Plasma proteome in the first trimester of human pregnancies conceived without assistance after infertility (rows 1–213 of 426)

Blood plasma was collected in the first trimester from women with a history of infertility who then conceived without assisted reproduction and went on to have a live birth. Before digestion, the plasma was passed over a bead library (ProteoMiner) that binds a limited amount of each protein. This compresses the gap between very abundant and scarce proteins, so levels do not mirror true plasma concentrations.

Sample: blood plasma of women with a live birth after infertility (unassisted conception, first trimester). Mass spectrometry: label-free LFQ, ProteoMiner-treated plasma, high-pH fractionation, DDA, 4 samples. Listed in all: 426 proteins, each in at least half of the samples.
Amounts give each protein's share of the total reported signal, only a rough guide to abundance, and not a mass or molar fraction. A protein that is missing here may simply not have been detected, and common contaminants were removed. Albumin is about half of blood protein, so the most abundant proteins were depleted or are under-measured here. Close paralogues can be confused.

rank,gene,description,abundance (%)
1,APOA1,Apolipoprotein A-I,18
2,FGB,Fibrinogen beta chain,6.8
3,FGA,Fibrinogen alpha chain,5.9
4,VTN,Vitronectin,5
5,FGG,Fibrinogen gamma chain,4.3
6,F2,Prothrombin,3.6
7,APOE,Apolipoprotein E,2.3
8,C4B,Complement C4-B,1.9
9,PON1,Serum paraoxonase/arylesterase 1,1.9
10,CLU,Clusterin,1.7
11,APOC3,Apolipoprotein C-III,1.6
12,APOA2,Apolipoprotein A-II,1.5
13,P0DOX7,Immunoglobulin kappa light chain,1.5
14,IGHM,Immunoglobulin heavy constant mu,1.3
15,IGHG1,Immunoglobulin gamma-1 heavy chain,1.1
16,IGHG3,Immunoglobulin heavy constant gamma 3,1.1
17,C1S,Complement C1s subcomponent,0.98
18,APOC1,Apolipoprotein C-I,0.97
19,APOA4,Apolipoprotein A-IV,0.97
20,APOB,Apolipoprotein B-100,0.93
21,C4BPA,C4b-binding protein alpha chain,0.88
22,AHSG,Alpha-2-HS-glycoprotein,0.85
23,C1QB,Complement C1q subcomponent subunit B,0.85
24,IGKV3-7,Probable non-functional immunoglobulin kappa variable 3-7,0.81
25,C1R,Complement C1r subcomponent,0.79
26,CFH,Complement factor H,0.76
27,P0DOX8,Immunoglobulin lambda-1 light chain,0.74
28,ITIH4,Inter-alpha-trypsin inhibitor heavy chain H4,0.66
29,APOD,Apolipoprotein D,0.65
30,APOM,Apolipoprotein M,0.64
31,IGHG2,Immunoglobulin heavy constant gamma 2,0.62
32,IGHA1,Immunoglobulin heavy constant alpha 1,0.59
33,CFHR1,Complement factor H-related protein 1,0.58
34,PROS1,Vitamin K-dependent protein S,0.54
35,CP,Ceruloplasmin,0.54
36,SAA4,Serum amyloid A-4 protein,0.53
37,C1QC,Complement C1q subcomponent subunit C,0.47
38,APOC2,Apolipoprotein C-II,0.44
39,APOL1,Apolipoprotein L1,0.41
40,LBP,Lipopolysaccharide-binding protein,0.41
41,IGKC,Immunoglobulin kappa constant,0.35
42,IGHV3-72,Immunoglobulin heavy variable 3-72,0.34
43,PLG,Plasminogen,0.33
44,C3,Complement C3,0.32
45,JCHAIN,Immunoglobulin J chain,0.29
46,GPLD1,Phosphatidylinositol-glycan-specific phospholipase D,0.28
47,IGLV1-47,Immunoglobulin lambda variable 1-47,0.28
48,CNDP1,Beta-Ala-His dipeptidase,0.25
49,GPX3,Glutathione peroxidase 3,0.23
50,LGALS3BP,Galectin-3-binding protein,0.22
51,C1QA,Complement C1q subcomponent subunit A,0.22
52,HP,Haptoglobin,0.21
53,IGLV3-21,Immunoglobulin lambda variable 3-21,0.21
54,CFHR5,Complement factor H-related protein 5,0.21
55,PZP,Pregnancy zone protein,0.21
56,IGHV3-74,Immunoglobulin heavy variable 3-74,0.21
57,C4BPB,C4b-binding protein beta chain,0.21
58,PSG4,Pregnancy-specific beta-1-glycoprotein 4,0.2
59,ITIH2,Inter-alpha-trypsin inhibitor heavy chain H2,0.19
60,ATP1A1,Sodium/potassium-transporting ATPase subunit alpha-1,0.19
61,FBLN1,Fibulin-1,0.19
62,HPX,Hemopexin,0.19
63,A2M,Alpha-2-macroglobulin,0.19
64,FCN3,Ficolin-3,0.18
65,F5,Coagulation factor V,0.17
66,PSG9,Pregnancy-specific beta-1-glycoprotein 9,0.16
67,APOC4,Apolipoprotein C-IV,0.16
68,IGKV2-28/IGKV2D-28,Immunoglobulin kappa variable 2-28,0.15
69,ITIH1,Inter-alpha-trypsin inhibitor heavy chain H1,0.15
70,PF4,Platelet factor 4,0.14
71,PSG3,Pregnancy-specific beta-1-glycoprotein 3,0.14
72,PROC,Vitamin K-dependent protein C,0.14
73,GOLM1,Golgi membrane protein 1,0.13
74,SERPINA1,Alpha-1-antitrypsin,0.12
75,SHBG,Sex hormone-binding globulin,0.12
76,HABP2,Factor VII-activating protease,0.11
77,LCAT,Phosphatidylcholine-sterol acyltransferase,0.11
78,APCS,Serum amyloid P-component,0.11
79,GC,Vitamin D-binding protein,0.11
80,KLKB1,Plasma kallikrein,0.11
81,IGKV3-20,Immunoglobulin kappa variable 3-20,0.1
82,QSOX1,Sulfhydryl oxidase 1,0.098
83,IGKV3-11/IGKV3D-11,Immunoglobulin kappa variable 3-11,0.097
84,IGHV3-35,Probable non-functional immunoglobulin heavy variable 3-35,0.097
85,PLTP,Phospholipid transfer protein,0.095
86,ADIPOQ,Adiponectin,0.094
87,FN1,Fibronectin,0.094
88,SAA1,Serum amyloid A-1 protein,0.093
89,F13A1,Coagulation factor XIII A chain,0.092
90,KNG1,Kininogen-1,0.089
91,CRP,C-reactive protein,0.089
92,TTR,Transthyretin,0.089
93,CD5L,CD5 antigen-like,0.089
94,MASP1,Mannan-binding lectin serine protease 1,0.088
95,MASP2,Mannan-binding lectin serine protease 2,0.088
96,SERPINC1,Antithrombin-III,0.086
97,SERPINF2,Alpha-2-antiplasmin,0.085
98,LRG1,Leucine-rich alpha-2-glycoprotein,0.081
99,F13B,Coagulation factor XIII B chain,0.079
100,ACTB,"Actin, cytoplasmic 1",0.079
101,HPR,Haptoglobin-related protein,0.078
102,C7,Complement component C7,0.07
103,F12,Coagulation factor XII,0.068
104,FCN2,Ficolin-2,0.067
105,C9,Complement component C9,0.067
106,THBS1,Thrombospondin-1,0.065
107,IGHV1-2,Immunoglobulin heavy variable 1-2,0.062
108,TF,Serotransferrin,0.06
109,ADGRG2,Adhesion G-protein coupled receptor G2,0.06
110,SELENOP,Selenoprotein P,0.059
111,P0DOX2,Immunoglobulin alpha-2 heavy chain,0.059
112,EFEMP1,EGF-containing fibulin-like extracellular matrix protein 1,0.058
113,F10,Coagulation factor X,0.058
114,SERPIND1,Heparin cofactor 2,0.057
115,IGFBP3,Insulin-like growth factor-binding protein 3,0.055
116,IGHV3-7,Immunoglobulin heavy variable 3-7,0.054
117,AMBP,Protein AMBP,0.054
118,IGKV3-15,Immunoglobulin kappa variable 3-15,0.054
119,RARRES2,Retinoic acid receptor responder protein 2,0.052
120,C8B,Complement component C8 beta chain,0.051
121,COLEC11,Collectin-11,0.05
122,HRG,Histidine-rich glycoprotein,0.05
123,IGLC3,Immunoglobulin lambda constant 3,0.05
124,F9,Coagulation factor IX,0.05
125,SERPINA7,Thyroxine-binding globulin,0.05
126,SERPING1,Plasma protease C1 inhibitor,0.048
127,PAMR1,Inactive serine protease PAMR1,0.046
128,LRRC53,Leucine-rich repeat-containing protein 53,0.045
129,C6,Complement component C6,0.043
130,ATRN,Attractin,0.041
131,F7,Coagulation factor VII,0.041
132,AGT,Angiotensinogen,0.041
133,IGLV7-43/IGLV7-46,Immunoglobulin lambda variable 7-43,0.04
134,APOH,Beta-2-glycoprotein 1,0.04
135,ANG,Angiogenin,0.039
136,SERPINA10,Protein Z-dependent protease inhibitor,0.038
137,ORM2,Alpha-1-acid glycoprotein 2,0.037
138,STXBP5,Syntaxin-binding protein 5,0.037
139,CPN2,Carboxypeptidase N subunit 2,0.037
140,SERPINA3,Alpha-1-antichymotrypsin,0.037
141,GSN,Gelsolin,0.036
142,SERPINA6,Corticosteroid-binding globulin,0.035
143,PCYOX1,Prenylcysteine oxidase 1,0.034
144,AFM,Afamin,0.034
145,SERPINA5,Plasma serine protease inhibitor,0.034
146,LPA,Apolipoprotein(a),0.034
147,ATP9B,Probable phospholipid-transporting ATPase IIB,0.033
148,YWHAZ,14-3-3 protein zeta/delta,0.031
149,LYZ,Lysozyme C,0.031
150,CLTC,Clathrin heavy chain 1,0.031
151,FGL1,Fibrinogen-like protein 1,0.031
152,IGKV2-24/IGKV2D-24,Immunoglobulin kappa variable 2-24,0.031
153,CDH5,Cadherin-5,0.029
154,MMP2,72 kDa type IV collagenase,0.029
155,IGHV3-30-5/IGHV3-30,Immunoglobulin heavy variable 3-30-5,0.028
156,CFI,Complement factor I,0.028
157,IGLV1-51,Immunoglobulin lambda variable 1-51,0.027
158,IGFALS,Insulin-like growth factor-binding protein complex acid labile subunit,0.027
159,PON3,Serum paraoxonase/lactonase 3,0.026
160,PGLYRP2,N-acetylmuramoyl-L-alanine amidase,0.026
161,C5,Complement C5,0.026
162,HBA1,Hemoglobin subunit alpha,0.026
163,APOA5,Apolipoprotein A-V,0.025
164,ADAMTS13,A disintegrin and metalloproteinase with thrombospondin motifs 13,0.025
165,CFP,Properdin,0.024
166,C2,Complement C2,0.024
167,ACSF2,"Medium-chain acyl-CoA ligase ACSF2, mitochondrial",0.024
168,HGFAC,Hepatocyte growth factor activator serine protease,0.024
169,IGKV4-1,Immunoglobulin kappa variable 4-1,0.023
170,CSH2/CSH1,Chorionic somatomammotropin hormone 2,0.023
171,ITIH3,Inter-alpha-trypsin inhibitor heavy chain H3,0.023
172,A1BG,Alpha-1B-glycoprotein,0.022
173,PCOLCE,Procollagen C-endopeptidase enhancer 1,0.022
174,SERPINF1,Pigment epithelium-derived factor,0.021
175,SERPINA4,Kallistatin,0.021
176,ORM1,Alpha-1-acid glycoprotein 1,0.021
177,APMAP,Adipocyte plasma membrane-associated protein,0.021
178,PSG1,Pregnancy-specific beta-1-glycoprotein 1,0.019
179,F11,Coagulation factor XI,0.019
180,COLEC10,Collectin-10,0.019
181,A2ML1,Alpha-2-macroglobulin-like protein 1,0.018
182,IGLV2-18,Immunoglobulin lambda variable 2-18,0.018
183,LUM,Lumican,0.017
184,COMP,Cartilage oligomeric matrix protein,0.017
185,MMRN2,Multimerin-2,0.016
186,GAPDH,Glyceraldehyde-3-phosphate dehydrogenase,0.016
187,CFHR4,Complement factor H-related protein 4,0.016
188,CETP,Cholesteryl ester transfer protein,0.015
189,ACTA2/ACTG2,"Actin, aortic smooth muscle",0.015
190,CPB2,Carboxypeptidase B2,0.015
191,CCN5,CCN family member 5,0.015
192,MST1,Hepatocyte growth factor-like protein,0.015
193,IGHV3-49,Immunoglobulin heavy variable 3-49,0.014
194,FYCO1,FYVE and coiled-coil domain-containing protein 1,0.014
195,FETUB,Fetuin-B,0.014
196,CFHR3,Complement factor H-related protein 3,0.014
197,TUBA1B,Tubulin alpha-1B chain,0.014
198,CAT,Catalase,0.013
199,TPM4,Tropomyosin alpha-4 chain,0.013
200,VWF,von Willebrand factor,0.013
201,CRTAC1,Cartilage acidic protein 1,0.013
202,TGFBI,Transforming growth factor-beta-induced protein ig-h3,0.013
203,THBS4,Thrombospondin-4,0.012
204,RBP4,Retinol-binding protein 4,0.012
205,OIT3,Oncoprotein-induced transcript 3 protein,0.012
206,SPARCL1,SPARC-like protein 1,0.012
207,RNASE4,Ribonuclease 4,0.012
208,HYAL1,Hyaluronidase-1,0.011
209,CFB,Complement factor B,0.011
210,IGLV8-61,Immunoglobulin lambda variable 8-61,0.011
211,ACTN1,Alpha-actinin-1,0.011
212,SPARC,SPARC,0.011
213,IGLV6-57,Immunoglobulin lambda variable 6-57,0.011

Apolipoproteins, fibrinogen chains, complement factors and immunoglobulins lead the list, as expected for plasma after equalization. Pregnancy-specific proteins made by the placenta, such as pregnancy-specific beta-1-glycoprotein 1 and ADAM12, are already detectable at this stage, though well down the ranking. Serum albumin does not lead the list as it would in untreated plasma. Values are each protein's share of the total signal, not amounts.